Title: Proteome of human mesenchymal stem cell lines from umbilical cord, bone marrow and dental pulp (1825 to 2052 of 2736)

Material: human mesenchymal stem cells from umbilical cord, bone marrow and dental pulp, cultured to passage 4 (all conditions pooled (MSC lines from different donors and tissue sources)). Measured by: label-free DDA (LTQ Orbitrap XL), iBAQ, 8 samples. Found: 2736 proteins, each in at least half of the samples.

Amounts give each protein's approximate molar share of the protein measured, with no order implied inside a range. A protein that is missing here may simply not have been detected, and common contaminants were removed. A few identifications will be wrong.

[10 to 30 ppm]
{"gene": "ABCF2", "description": "ATP-binding cassette sub-family F member 2"}
{"gene": "ACSL4", "description": "Long-chain-fatty-acid--CoA ligase 4"}
{"gene": "ACTR10", "description": "Actin-related protein 10"}
{"gene": "AFG2B", "description": "ATPase family gene 2 protein homolog B"}
{"gene": "AGPAT3", "description": "1-acyl-sn-glycerol-3-phosphate acyltransferase gamma"}
{"gene": "ALG12", "description": "Dol-P-Man:Man(7)GlcNAc(2)-PP-Dol alpha-1,6-mannosyltransferase"}
{"gene": "ALPL", "description": "Alkaline phosphatase, tissue-nonspecific isozyme"}
{"gene": "APEX1", "description": "DNA repair nuclease/redox regulator APEX1"}
{"gene": "APOO", "description": "MICOS complex subunit MIC26"}
{"gene": "ARMCX2", "description": "Armadillo repeat-containing X-linked protein 2"}
{"gene": "BCKDHA", "description": "2-oxoisovalerate dehydrogenase subunit alpha, mitochondrial"}
{"gene": "BCS1L", "description": "Mitochondrial chaperone BCS1"}
{"gene": "BZW2", "description": "eIF5-mimic protein 1"}
{"gene": "CCN1", "description": "CCN family member 1"}
{"gene": "CDH13", "description": "Cadherin-13"}
{"gene": "CHD4", "description": "Chromodomain-helicase-DNA-binding protein 4"}
{"gene": "COPS7B", "description": "COP9 signalosome complex subunit 7b"}
{"gene": "CRAT", "description": "Carnitine O-acetyltransferase"}
{"gene": "CYB561A3", "description": "Lysosomal membrane ascorbate-dependent ferrireductase CYB561A3"}
{"gene": "CYBC1", "description": "Cytochrome b-245 chaperone 1"}
{"gene": "DBT", "description": "Lipoamide acyltransferase component of branched-chain alpha-keto acid dehydrogenase complex, mitochondrial"}
{"gene": "DDR2", "description": "Discoidin domain-containing receptor 2"}
{"gene": "DDX23", "description": "Probable ATP-dependent RNA helicase DDX23"}
{"gene": "DECR2", "description": "Peroxisomal 2,4-dienoyl-CoA reductase [(3E)-enoyl-CoA-producing]"}
{"gene": "DNAJC25", "description": "DnaJ homolog subfamily C member 25"}
{"gene": "DNPEP", "description": "Aspartyl aminopeptidase"}
{"gene": "EMC8", "description": "ER membrane protein complex subunit 8"}
{"gene": "EML4", "description": "Echinoderm microtubule-associated protein-like 4"}
{"gene": "EXOC6B", "description": "Exocyst complex component 6B"}
{"gene": "FADS3", "description": "Fatty acid desaturase 3"}
{"gene": "FUCA1", "description": "Tissue alpha-L-fucosidase"}
{"gene": "GADD45GIP1", "description": "Large ribosomal subunit protein mL64"}
{"gene": "GBF1", "description": "Golgi-specific brefeldin A-resistance guanine nucleotide exchange factor 1"}
{"gene": "GPX7", "description": "Glutathione peroxidase 7"}
{"gene": "GRWD1", "description": "Glutamate-rich WD repeat-containing protein 1"}
{"gene": "GSPT1/GSPT2", "description": "Eukaryotic peptide chain release factor GTP-binding subunit ERF3A"}
{"gene": "GSTM3", "description": "Glutathione S-transferase Mu 3"}
{"gene": "HTRA2", "description": "Serine protease HTRA2, mitochondrial"}
{"gene": "ICMT", "description": "Protein-S-isoprenylcysteine O-methyltransferase"}
{"gene": "IDUA", "description": "Alpha-L-iduronidase"}
{"gene": "KTN1", "description": "Kinectin"}
{"gene": "LAMB2", "description": "Laminin subunit beta-2"}
{"gene": "LMAN2L", "description": "VIP36-like protein"}
{"gene": "LPCAT1", "description": "Lysophosphatidylcholine acyltransferase 1"}
{"gene": "LRRFIP1", "description": "Leucine-rich repeat flightless-interacting protein 1"}
{"gene": "MAK16", "description": "Protein MAK16 homolog"}
{"gene": "MAN2B1", "description": "Lysosomal alpha-mannosidase"}
{"gene": "MAP7D1", "description": "MAP7 domain-containing protein 1"}
{"gene": "MAVS", "description": "Mitochondrial antiviral-signaling protein"}
{"gene": "MFF", "description": "Mitochondrial fission factor"}
{"gene": "MICU1", "description": "Calcium uptake protein 1, mitochondrial"}
{"gene": "MMAB", "description": "Corrinoid adenosyltransferase MMAB"}
{"gene": "MRPL15", "description": "Large ribosomal subunit protein uL15m"}
{"gene": "MRPL2", "description": "Large ribosomal subunit protein uL2m"}
{"gene": "MRPL24", "description": "Large ribosomal subunit protein uL24m"}
{"gene": "MRPL3", "description": "Large ribosomal subunit protein uL3m"}
{"gene": "MRPS5", "description": "Small ribosomal subunit protein uS5m"}
{"gene": "NAP1L4", "description": "Nucleosome assembly protein 1-like 4"}
{"gene": "NAT10", "description": "RNA cytidine acetyltransferase"}
{"gene": "NFIC", "description": "Nuclear factor 1 C-type"}
{"gene": "NIFK", "description": "MKI67 FHA domain-interacting nucleolar phosphoprotein"}
{"gene": "NOC3L", "description": "Nucleolar complex protein 3 homolog"}
{"gene": "NPLOC4", "description": "Nuclear protein localization protein 4 homolog"}
{"gene": "NQO1", "description": "NAD(P)H dehydrogenase [quinone] 1"}
{"gene": "NRAS", "description": "GTPase NRas"}
{"gene": "NUP35", "description": "Nucleoporin NUP35"}
{"gene": "PARP4", "description": "Protein mono-ADP-ribosyltransferase PARP4"}
{"gene": "PCMT1", "description": "Protein-L-isoaspartate(D-aspartate) O-methyltransferase"}
{"gene": "PIK3R4", "description": "Phosphoinositide 3-kinase regulatory subunit 4"}
{"gene": "PIP4P1", "description": "Type 1 phosphatidylinositol 4,5-bisphosphate 4-phosphatase"}
{"gene": "PNO1", "description": "RNA-binding protein PNO1"}
{"gene": "POFUT2", "description": "GDP-fucose protein O-fucosyltransferase 2"}
{"gene": "POGLUT3", "description": "Protein O-glucosyltransferase 3"}
{"gene": "POLDIP2", "description": "Polymerase delta-interacting protein 2"}
{"gene": "PPP1R7", "description": "Protein phosphatase 1 regulatory subunit 7"}
{"gene": "QPCTL", "description": "Glutaminyl-peptide cyclotransferase-like protein"}
{"gene": "RARS2", "description": "Probable arginine--tRNA ligase, mitochondrial"}
{"gene": "RBBP7", "description": "Histone-binding protein RBBP7"}
{"gene": "RDH14", "description": "Retinol dehydrogenase 14"}
{"gene": "RHOT2", "description": "Mitochondrial Rho GTPase 2"}
{"gene": "SART3", "description": "Spliceosome associated factor 3, U4/U6 recycling protein"}
{"gene": "SEC23IP", "description": "SEC23-interacting protein"}
{"gene": "SELENOF", "description": "Selenoprotein F"}
{"gene": "SELENOT", "description": "Thioredoxin reductase-like selenoprotein T"}
{"gene": "SIL1", "description": "Nucleotide exchange factor SIL1"}
{"gene": "SLC35F6", "description": "Solute carrier family 35 member F6"}
{"gene": "SLC67A1", "description": "Solute carrier family 67 member A1"}
{"gene": "SLIRP", "description": "SRA stem-loop-interacting RNA-binding protein, mitochondrial"}
{"gene": "SMAD3/SMAD2/SMAD9", "description": "Mothers against decapentaplegic homolog 3"}
{"gene": "SMARCE1", "description": "SWI/SNF-related matrix-associated actin-dependent regulator of chromatin subfamily E member 1"}
{"gene": "SNRNP40", "description": "U5 small nuclear ribonucleoprotein 40 kDa protein"}
{"gene": "SNX3", "description": "Sorting nexin-3"}
{"gene": "SYNPO", "description": "Synaptopodin"}
{"gene": "TAF15", "description": "TATA-binding protein-associated factor 2N"}
{"gene": "TMEM87B", "description": "Transmembrane protein 87B"}
{"gene": "TTYH3", "description": "Protein tweety homolog 3"}
{"gene": "UFSP2", "description": "Ufm1-specific protease 2"}
{"gene": "UPF1", "description": "Regulator of nonsense transcripts 1"}
{"gene": "UQCC1", "description": "Ubiquinol-cytochrome c reductase complex assembly factor 1"}
{"gene": "VPS18", "description": "Vacuolar protein sorting-associated protein 18 homolog"}
{"gene": "WDR11", "description": "WD repeat-containing protein 11"}
{"gene": "WFS1", "description": "Wolframin"}
{"gene": "ZW10", "description": "Centromere/kinetochore protein zw10 homolog"}

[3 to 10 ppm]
{"symbol": "ABHD11", "description": "sn-1-specific diacylglycerol lipase ABHD11"}
{"symbol": "ABRAXAS2", "description": "BRISC complex subunit Abraxas 2"}
{"symbol": "ACSF3", "description": "Malonate--CoA ligase ACSF3, mitochondrial"}
{"symbol": "ALDH16A1", "description": "Aldehyde dehydrogenase family 16 member A1"}
{"symbol": "ANTXR2", "description": "Anthrax toxin receptor 2"}
{"symbol": "APOL2", "description": "Apolipoprotein L2"}
{"symbol": "ARL2", "description": "ADP-ribosylation factor-like protein 2"}
{"symbol": "ASCC2", "description": "Activating signal cointegrator 1 complex subunit 2"}
{"symbol": "ATL1", "description": "Atlastin-1"}
{"symbol": "BCAT1", "description": "Branched-chain-amino-acid aminotransferase, cytosolic"}
{"symbol": "BNIP3L", "description": "BCL2/adenovirus E1B 19 kDa protein-interacting protein 3-like"}
{"symbol": "C11orf98", "description": "Uncharacterized protein C11orf98"}
{"symbol": "CARS1", "description": "Cysteine--tRNA ligase, cytoplasmic"}
{"symbol": "CBR1", "description": "Carbonyl reductase [NADPH] 1"}
{"symbol": "CCDC90B", "description": "Coiled-coil domain-containing protein 90B, mitochondrial"}
{"symbol": "CDH2", "description": "Cadherin-2"}
{"symbol": "CERS5", "description": "Ceramide synthase 5"}
{"symbol": "CLIP1", "description": "CAP-Gly domain-containing linker protein 1"}
{"symbol": "CLPTM1", "description": "Putative lipid scramblase CLPTM1"}
{"symbol": "CNOT7", "description": "CCR4-NOT transcription complex subunit 7"}
{"symbol": "COASY", "description": "Bifunctional coenzyme A synthase"}
{"symbol": "COMMD9", "description": "COMM domain-containing protein 9"}
{"symbol": "CRELD1", "description": "Protein disulfide isomerase CRELD1"}
{"symbol": "CSTF3", "description": "Cleavage stimulation factor subunit 3"}
{"symbol": "CTBP1", "description": "C-terminal-binding protein 1"}
{"symbol": "DCAKD", "description": "Dephospho-CoA kinase domain-containing protein"}
{"symbol": "DCXR", "description": "L-xylulose reductase"}
{"symbol": "DGAT1", "description": "Diacylglycerol O-acyltransferase 1"}
{"symbol": "DNAJB2", "description": "DnaJ homolog subfamily B member 2"}
{"symbol": "DNAJC8", "description": "DnaJ homolog subfamily C member 8"}
{"symbol": "DNMT1", "description": "DNA (cytosine-5)-methyltransferase 1"}
{"symbol": "DPAGT1", "description": "UDP-N-acetylglucosamine--dolichyl-phosphate N-acetylglucosaminephosphotransferase"}
{"symbol": "EHD4", "description": "EH domain-containing protein 4"}
{"symbol": "EIF2A", "description": "Eukaryotic translation initiation factor 2A"}
{"symbol": "EIF2B4", "description": "Translation initiation factor eIF2B subunit delta"}
{"symbol": "ENDOG", "description": "Endonuclease G, mitochondrial"}
{"symbol": "EPB41L2", "description": "Band 4.1-like protein 2"}
{"symbol": "EXD2", "description": "Exonuclease 3'-5' domain-containing protein 2"}
{"symbol": "EXOC3", "description": "Exocyst complex component 3"}
{"symbol": "EXOC8", "description": "Exocyst complex component 8"}
{"symbol": "FAM114A1", "description": "Protein NOXP20"}
{"symbol": "FAM184B", "description": "Protein FAM184B"}
{"symbol": "FHOD3", "description": "FH1/FH2 domain-containing protein 3"}
{"symbol": "FUCA2", "description": "Plasma alpha-L-fucosidase"}
{"symbol": "FYN", "description": "Tyrosine-protein kinase Fyn"}
{"symbol": "GALC", "description": "Galactocerebrosidase"}
{"symbol": "GCDH", "description": "Glutaryl-CoA dehydrogenase, mitochondrial"}
{"symbol": "GLT8D2", "description": "Glycosyltransferase 8 domain-containing protein 2"}
{"symbol": "GNPAT", "description": "Dihydroxyacetone phosphate acyltransferase"}
{"symbol": "GOLGA2", "description": "Golgin subfamily A member 2"}
{"symbol": "GOLPH3", "description": "Golgi phosphoprotein 3"}
{"symbol": "H6PD", "description": "GDH/6PGL endoplasmic bifunctional protein"}
{"symbol": "HARS2", "description": "Histidine--tRNA ligase, mitochondrial"}
{"symbol": "HDGFL2", "description": "Hepatoma-derived growth factor-related protein 2"}
{"symbol": "HMOX1", "description": "Heme oxygenase 1"}
{"symbol": "HSDL1", "description": "Inactive hydroxysteroid dehydrogenase-like protein 1"}
{"symbol": "HSPH1", "description": "Heat shock protein 105 kDa"}
{"symbol": "IDH1", "description": "Isocitrate dehydrogenase [NADP] cytoplasmic"}
{"symbol": "LBR", "description": "Delta(14)-sterol reductase LBR"}
{"symbol": "LDAH", "description": "Lipid droplet-associated hydrolase"}
{"symbol": "LPCAT3", "description": "Lysophospholipid acyltransferase 5"}
{"symbol": "LPGAT1", "description": "Acyl-CoA:lysophosphatidylglycerol acyltransferase 1"}
{"symbol": "MAIP1", "description": "m-AAA protease-interacting protein 1, mitochondrial"}
{"symbol": "MAN1B1", "description": "Endoplasmic reticulum mannosyl-oligosaccharide 1,2-alpha-mannosidase"}
{"symbol": "MAP4K4", "description": "Mitogen-activated protein kinase kinase kinase kinase 4"}
{"symbol": "MCAM", "description": "Cell surface glycoprotein MUC18"}
{"symbol": "MEAK7", "description": "MTOR-associated protein MEAK7"}
{"symbol": "MECP2", "description": "Methyl-CpG-binding protein 2"}
{"symbol": "MID1", "description": "E3 ubiquitin-protein ligase Midline-1"}
{"symbol": "MRPL16", "description": "Large ribosomal subunit protein uL16m"}
{"symbol": "NEK7", "description": "Serine/threonine-protein kinase Nek7"}
{"symbol": "NMT1", "description": "Glycylpeptide N-tetradecanoyltransferase 1"}
{"symbol": "NSA2", "description": "Ribosome biogenesis protein NSA2 homolog"}
{"symbol": "NSUN2", "description": "RNA cytosine C(5)-methyltransferase NSUN2"}
{"symbol": "NUP43", "description": "Nucleoporin Nup43"}
{"symbol": "NUP54", "description": "Nucleoporin p54"}
{"symbol": "NUP85", "description": "Nuclear pore complex protein Nup85"}
{"symbol": "NUP88", "description": "Nuclear pore complex protein Nup88"}
{"symbol": "NUP98", "description": "Nuclear pore complex protein Nup98-Nup96"}
{"symbol": "OXSR1", "description": "Serine/threonine-protein kinase OSR1"}
{"symbol": "PAFAH1B2", "description": "Platelet-activating factor acetylhydrolase IB subunit alpha2"}
{"symbol": "PCCB", "description": "Propionyl-CoA carboxylase beta chain, mitochondrial"}
{"symbol": "PELO", "description": "Protein pelota homolog"}
{"symbol": "PIP4K2C", "description": "Phosphatidylinositol 5-phosphate 4-kinase type-2 gamma"}
{"symbol": "PLIN2", "description": "Perilipin-2"}
{"symbol": "PNPLA6", "description": "Patatin-like phospholipase domain-containing protein 6"}
{"symbol": "PPP2R5C", "description": "Serine/threonine-protein phosphatase 2A 56 kDa regulatory subunit gamma isoform"}
{"symbol": "PPT1", "description": "Palmitoyl-protein thioesterase 1"}
{"symbol": "PRKAB1", "description": "5'-AMP-activated protein kinase subunit beta-1"}
{"symbol": "PSMB8", "description": "Proteasome subunit beta type-8"}
{"symbol": "PTPMT1", "description": "Phosphatidylglycerophosphatase and protein-tyrosine phosphatase 1"}
{"symbol": "RAB27B", "description": "Ras-related protein Rab-27B"}
{"symbol": "RAE1", "description": "mRNA export factor RAE1"}
{"symbol": "RO60", "description": "RNA-binding protein RO60"}
{"symbol": "RRP9", "description": "U3 small nucleolar RNA-interacting protein 2"}
{"symbol": "RTN1", "description": "Reticulon-1"}
{"symbol": "SARS2", "description": "Serine--tRNA ligase, mitochondrial"}
{"symbol": "SCO1", "description": "Protein SCO1 homolog, mitochondrial"}
{"symbol": "SDR39U1", "description": "Epimerase family protein SDR39U1"}
{"symbol": "SEC24A", "description": "Protein transport protein Sec24A"}
{"symbol": "SEH1L", "description": "Nucleoporin SEH1"}
{"symbol": "SERPINB2", "description": "Plasminogen activator inhibitor 2"}
{"symbol": "SGCB", "description": "Beta-sarcoglycan"}
{"symbol": "SKIC3", "description": "Superkiller complex protein 3"}
{"symbol": "SLC44A1", "description": "Choline transporter-like protein 1"}
{"symbol": "SNX2", "description": "Sorting nexin-2"}
{"symbol": "STEAP3", "description": "Metalloreductase STEAP3"}
{"symbol": "STUB1", "description": "E3 ubiquitin-protein ligase CHIP"}
{"symbol": "STX18", "description": "Syntaxin-18"}
{"symbol": "STX5", "description": "Syntaxin-5"}
{"symbol": "STXBP1", "description": "Syntaxin-binding protein 1"}
{"symbol": "TBC1D15", "description": "TBC1 domain family member 15"}
{"symbol": "TBK1", "description": "Serine/threonine-protein kinase TBK1"}
{"symbol": "TJP1", "description": "Tight junction protein 1"}
{"symbol": "TK2", "description": "Thymidine kinase 2, mitochondrial"}
{"symbol": "TOR1B", "description": "Torsin-1B"}
{"symbol": "TOR2A", "description": "Torsin-2A"}
{"symbol": "TRAPPC5", "description": "Trafficking protein particle complex subunit 5"}
{"symbol": "TRPV2", "description": "Transient receptor potential cation channel subfamily V member 2"}
{"symbol": "UBE4A", "description": "Ubiquitin conjugation factor E4 A"}
{"symbol": "UBR4", "description": "E3 ubiquitin-protein ligase UBR4"}
{"symbol": "UBTF", "description": "Nucleolar transcription factor 1"}
{"symbol": "USP9X", "description": "Ubiquitin carboxyl-terminal hydrolase 9X"}
{"symbol": "YARS1", "description": "Tyrosine--tRNA ligase, cytoplasmic"}
{"symbol": "ZC3H15", "description": "Zinc finger CCCH domain-containing protein 15"}